Gastrocnemius metabolites in male rats after 8 weeks of endurance treadmill training versus sedentary controls

Six-month-old male F344 rats trained on a treadmill 5 days a week for 8 weeks, with progressive increases in speed, incline and duration. Intensity was held at about 70% of maximal oxygen uptake. They were compared with sedentary males handled in parallel on a stationary treadmill. Polar metabolites in gastrocnemius muscle were measured by hydrophilic interaction chromatography with positive-mode mass spectrometry.

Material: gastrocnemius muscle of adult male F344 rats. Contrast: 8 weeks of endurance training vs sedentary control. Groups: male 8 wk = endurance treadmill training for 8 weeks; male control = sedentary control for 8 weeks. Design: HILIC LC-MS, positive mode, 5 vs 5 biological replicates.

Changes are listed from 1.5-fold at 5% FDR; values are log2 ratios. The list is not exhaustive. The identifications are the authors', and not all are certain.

Of 197 compounds tested, 3 were higher and 2 lower in “male 8 wk” than in “male control”.

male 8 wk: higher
- 1-Methylnicotinamide	+1.0, q=0.0007
- Glycerophosphocholine	+1.0, q=0.02
- Biliverdin	+0.9, q=0.02

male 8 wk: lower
- Hypotaurine	-0.7, q=0.02
- Acisoga	-0.7, q=0.03

The largest rise is in 1-methylnicotinamide, a product of nicotinamide methylation by nicotinamide N-methyltransferase, and part of that shift is already visible in males trained for 4 weeks. Biliverdin, a heme breakdown product, also increases; it may reflect heme turnover or differences in retained blood.